Title: Proteome of heart mitochondria from wild-type mice fed ad libitum [1-405 of 810]

Mitochondria were isolated from the hearts of wild-type mice with free access to food and analysed by label-free mass spectrometry. Heart mitochondria rely heavily on fatty acid oxidation and can also oxidize ketone bodies through the enzyme beta-hydroxybutyrate dehydrogenase 1 (BDH1). These mice served as controls in a study of intermittent time-restricted feeding.

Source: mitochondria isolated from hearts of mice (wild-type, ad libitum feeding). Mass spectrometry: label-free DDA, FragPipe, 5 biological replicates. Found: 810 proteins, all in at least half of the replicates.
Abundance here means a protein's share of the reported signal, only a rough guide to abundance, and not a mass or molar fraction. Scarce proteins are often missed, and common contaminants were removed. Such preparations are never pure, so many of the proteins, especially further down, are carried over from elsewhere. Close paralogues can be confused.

Atp5f1a — 6.9%
Atp5f1b — 6.4%
Slc25a4 — 4%
Aco2 — 3.9%
Mdh2 — 3.4%
Hadha — 2.7%
Idh2 — 2.6%
Ckmt2 — 2.3%
Acaa2 — 2.2%
Hadhb — 1.8%
Uqcrc1 — 1.5%
Uqcrc2 — 1.5%
Nnt — 1.4%
Sdha — 1.3%
Cs — 1.2%
Etfa — 1.2%
Etfb — 1.1%
Atp5po — 1.1%
Atp5pd — 1.1%
Cox4i1 — 1.1%
Acadvl — 1%
Ndufs1 — 1%
Cox5a — 1%
Acadl — 0.93%
Ogdh — 0.91%
Cox6c — 0.9%
Acadm — 0.9%
Vdac1 — 0.9%
Mtco2 — 0.88%
Pdhb — 0.84%
Cox6b1 — 0.78%
Slc25a3 — 0.78%
Cyc1 — 0.77%
Uqcrfs1 — 0.74%
Cox5b — 0.71%
Atp5f1c — 0.69%
Acat1 — 0.69%
Pdha1 — 0.69%
Etfdh — 0.68%
Hspd1 — 0.67%
Idh3a — 0.65%
Ndufv1 — 0.62%
Dld — 0.6%
Fh — 0.55%
Sdhb — 0.54%
Dlat — 0.54%
Acsl1 — 0.54%
Decr1 — 0.53%
Hadh — 0.53%
Sucla2 — 0.53%
Gatd3 — 0.51%
Uqcrb — 0.5%
Atp5pb — 0.5%
Immt — 0.47%
Got2 — 0.47%
Ndufs2 — 0.44%
Atp5me — 0.41%
Atp5pf — 0.4%
Ndufa4 — 0.38%
Hspa9 — 0.37%
Acads — 0.36%
Ndufa10 — 0.36%
Atp5mg — 0.35%
Ech1 — 0.35%
Atp5mf — 0.34%
Idh3g — 0.34%
Ndufv2 — 0.33%
Cycs — 0.33%
Ndufa9 — 0.33%
Eci1 — 0.33%
Ndufa8 — 0.33%
Dlst — 0.31%
Tufm — 0.3%
Vdac2 — 0.3%
Oxct1 — 0.29%
Suclg1 — 0.29%
Uqcrq — 0.28%
Slc25a11 — 0.28%
Ndufb9 — 0.28%
Prdx5 — 0.27%
Echs1 — 0.27%
Prdx3 — 0.26%
Aldh6a1 — 0.25%
Cox7a1 — 0.25%
Ndufs3 — 0.25%
Vdac3 — 0.25%
Ndufa12 — 0.24%
Myl3 — 0.24%
Nipsnap2 — 0.23%
Slc25a12 — 0.23%
Cpt1b — 0.22%
Ivd — 0.22%
Ndufa13 — 0.22%
Atp5f1d — 0.21%
Sod2 — 0.21%
Ndufb10 — 0.2%
Uqcrh — 0.2%
Ndufa5 — 0.2%
Slc25a5 — 0.2%
Cpt2 — 0.2%
Ndufa6 — 0.19%
Aldh2 — 0.19%
Acot13 — 0.19%
Crat — 0.18%
Ndufb4 — 0.18%
Myl2 — 0.18%
Phb1 — 0.17%
Hspe1 — 0.17%
Myh3 — 0.15%
Ndufs6 — 0.15%
Bdh1 — 0.15%
Phb2 — 0.15%
Ndufs8 — 0.15%
Atp5f1e — 0.15%
Ndufb8 — 0.14%
Ndufs4 — 0.14%
Acot2 — 0.14%
Atp5mk — 0.14%
Mtatp8 — 0.13%
Cox6a2 — 0.13%
Ndufb7 — 0.13%
Acss1 — 0.13%
Lrpprc — 0.13%
Slc25a20 — 0.13%
Cisd1 — 0.13%
Aifm1 — 0.13%
Ndufa2 — 0.12%
Tpm1 — 0.12%
Slc25a13 — 0.11%
Pcca — 0.11%
Chchd3 — 0.11%
Mccc1 — 0.11%
Bcat2 — 0.11%
Coq9 — 0.11%
Ndufb5 — 0.11%
Ndufc2 — 0.1%
Ndufa11 — 0.1%
Ndufs7 — 0.1%
Uqcr10 — 0.1%
Ndufs5 — 0.1%
Hsd17b10 — 0.1%
Ndufb11 — 0.099%
Mpc2 — 0.098%
Pdhx — 0.098%
Ndufb6 — 0.096%
Hibch — 0.092%
Samm50 — 0.089%
Vwa8 — 0.088%
Ndufa7 — 0.087%
Coq8a — 0.086%
Ppif — 0.081%
Ndufb3 — 0.079%
Aldh4a1 — 0.079%
Hsdl2 — 0.078%
Ndufv3 — 0.077%
Glud1 — 0.075%
Lonp1 — 0.072%
Pccb — 0.071%
Mccc2 — 0.07%
Opa1 — 0.063%
Cox7c — 0.061%
Hibadh — 0.061%
Eci2 — 0.061%
Acad10 — 0.057%
Dbt — 0.056%
Isoc2a — 0.056%
Macrod1 — 0.054%
C1qbp — 0.054%
Letm1 — 0.053%
Dhrs4 — 0.053%
Sdhc — 0.053%
Apoo — 0.053%
Kgd4 — 0.051%
Mtch2 — 0.051%
Apool — 0.049%
Suclg2 — 0.048%
Ndufb1 — 0.048%
Mtco1 — 0.047%
Atp5mj — 0.047%
Cox7a2 — 0.047%
Iars2 — 0.047%
Oat — 0.046%
Ttn — 0.045%
Ndufa3 — 0.044%
Mmut — 0.043%
Ctsd — 0.043%
Clybl — 0.041%
Ndufb2 — 0.04%
Mtnd5 — 0.039%
Pdk2 — 0.039%
Ndufab1 — 0.039%
Mpc1 — 0.039%
Auh — 0.038%
Hint2 — 0.038%
Mtx2 — 0.035%
Mgst3 — 0.034%
Micos13 — 0.034%
Gstk1 — 0.033%
Acadsb — 0.032%
Bckdha — 0.031%
Hsd17b8 — 0.03%
Maob — 0.029%
Afg3l2 — 0.029%
Mybpc3 — 0.028%
Atp1a1 — 0.028%
Cox6a1 — 0.027%
Ppa2 — 0.026%
Cbr4 — 0.026%
Mtfp1 — 0.026%
Coq6 — 0.025%
Cd36 — 0.025%
Me3 — 0.025%
Mtnd1 — 0.025%
Atp2a2 — 0.024%
Ak3 — 0.024%
Acad9 — 0.024%
Tnnt2 — 0.024%
Trap1 — 0.024%
Aldh5a1 — 0.024%
Rtn4ip1 — 0.024%
Ak2 — 0.024%
Gcdh — 0.023%
Hk2 — 0.022%
Bckdhb — 0.022%
Grpel1 — 0.021%
Coq7 — 0.02%
Gfm1 — 0.02%
Fam162a — 0.02%
Fahd2a — 0.02%
Trim72 — 0.02%
Acad8 — 0.019%
Kyat3 — 0.019%
Fabp3 — 0.019%
Bphl — 0.018%
Sdr39u1 — 0.018%
Pc — 0.017%
Dglucy — 0.017%
Dnaja3 — 0.017%
Coq3 — 0.016%
Tsfm — 0.015%
Pdk1 — 0.015%
Ptges2 — 0.015%
Mtnd4 — 0.015%
Ak4 — 0.015%
Ethe1 — 0.015%
Timm44 — 0.015%
Abhd11 — 0.015%
Mlycd — 0.014%
Tmem65 — 0.014%
Taco1 — 0.014%
Abcb8 — 0.014%
Gja1 — 0.013%
Hmgcl — 0.013%
Romo1 — 0.013%
Sdhd — 0.013%
Ephx2 — 0.013%
Mcee — 0.013%
Coq5 — 0.013%
Afg1l — 0.012%
Tmem143 — 0.012%
Sqor — 0.012%
Pmpca — 0.012%
Txn2 — 0.012%
Scp2 — 0.012%
Tomm22 — 0.012%
Naxe — 0.011%
Naxd — 0.011%
Slc25a42 — 0.011%
Alb — 0.011%
Sirt5 — 0.011%
Fahd1 — 0.011%
Fech — 0.011%
Ndufa1 — 0.01%
Timm13 — 0.01%
Clpp — 0.01%
Sod1 — 0.01%
Rmdn1 — 0.01%
Ociad1 — 0.01%
Nfs1 — 0.01%
Glod4 — 0.0099%
Mrpl12 — 0.0099%
Cisd3 — 0.0098%
Bola3 — 0.0095%
Mecr — 0.0094%
Slirp — 0.0093%
Mrrf — 0.0093%
Atp1a3 — 0.0093%
Pitrm1 — 0.0093%
Pdk4 — 0.0093%
Lypla1 — 0.0092%
Glrx5 — 0.0091%
Gstz1 — 0.009%
Iba57 — 0.0089%
Timm50 — 0.0089%
Prxl2b — 0.0088%
Cyb5a — 0.0088%
Atad3a — 0.0088%
Park7 — 0.0087%
Tpm3 — 0.0086%
Atp1b1 — 0.0082%
Tomm40 — 0.0082%
Hk1 — 0.008%
Micos10 — 0.0078%
Msrb2 — 0.0077%
Nit2 — 0.0077%
Nfu1 — 0.0077%
Actb — 0.0076%
Echdc3 — 0.0076%
Cat — 0.0075%
Ndufaf3 — 0.0075%
Ptgr3 — 0.0073%
Psap — 0.0073%
UPF0598 protein C8orf82 homolog (Q8VE95) — 0.0073%
Oxnad1 — 0.0072%
Pmpcb — 0.0072%
Shmt2 — 0.0071%
Tnnc1 — 0.0071%
Nmnat3 — 0.0067%
Fundc2 — 0.0067%
Gpx4 — 0.0067%
Rplp2 — 0.0067%
Tfam — 0.0066%
Nme2 — 0.0066%
L2hgdh — 0.0065%
Dnajc11 — 0.0065%
Ndufaf4 — 0.0065%
Acsf2 — 0.0065%
Tst — 0.0062%
Hccs — 0.0062%
Isca2 — 0.0062%
Chchd2 — 0.006%
Nudt8 — 0.006%
Nlrx1 — 0.0059%
Gcsh — 0.0056%
Acaa1a — 0.0056%
Bckdk — 0.0056%
Adhfe1 — 0.0056%
Tmem126a — 0.0055%
Tnni3 — 0.0055%
Timm9 — 0.0054%
Sccpdh — 0.0054%
Cyb5r3 — 0.0054%
Gpd2 — 0.0054%
Cyb5b — 0.0052%
Akr7a2 — 0.0052%
Mb — 0.0052%
Hsd17b4 — 0.0051%
Opa3 — 0.0051%
Ccdc90b — 0.0051%
Coq10b — 0.005%
Spr — 0.005%
Rdh13 — 0.005%
Slc25a31 — 0.0049%
Msra — 0.0049%
Pdp1 — 0.0049%
Echdc2 — 0.0049%
Uqcc2 — 0.0048%
Sco1 — 0.0048%
Fam136a — 0.0048%
Suox — 0.0047%
Ndufaf2 — 0.0047%
Rab7a — 0.0046%, detected in 3 of 5
Pdpr — 0.0046%
Mcat — 0.0045%
Timm8a1 — 0.0044%
Oxsm — 0.0044%
Mpst — 0.0043%
Agk — 0.0043%
Gfm2 — 0.0043%
Spryd4 — 0.0042%
Higd1a — 0.0041%
Slc25a22 — 0.0041%
Abat — 0.0041%
Tpi1 — 0.0041%
Acsf3 — 0.004%
Mdh1 — 0.004%
Gk — 0.0039%
Pnpt1 — 0.0039%
Amacr — 0.0039%
Ctsb — 0.0039%
Cox20 — 0.0039%
Gapdh — 0.0039%
Timm10 — 0.0038%
Fis1 — 0.0038%
Mfn1 — 0.0037%
Dap3 — 0.0037%
Mmaa — 0.0037%
Pkm — 0.0036%
Mmab — 0.0035%
Fdx1 — 0.0035%
Spg7 — 0.0035%
Higd2a — 0.0035%
Kars1 — 0.0034%, detected in 3 of 5
Cox17 — 0.0034%
Tmem11 — 0.0034%
Cmc2 — 0.0034%
Mtarc2 — 0.0032%
Atpaf1 — 0.0032%
Serhl — 0.0032%
Abcb10 — 0.0032%
Coa7 — 0.0032%
Plpbp — 0.0031%
Cars2 — 0.0031%
Pam16 — 0.0031%
Timm21 — 0.0031%

ATP synthase subunits, the ADP/ATP translocase, TCA cycle enzymes and beta-oxidation enzymes such as the trifunctional enzyme lead the list, as expected for cardiac mitochondria. Values are each protein's share of the total signal, not absolute amounts.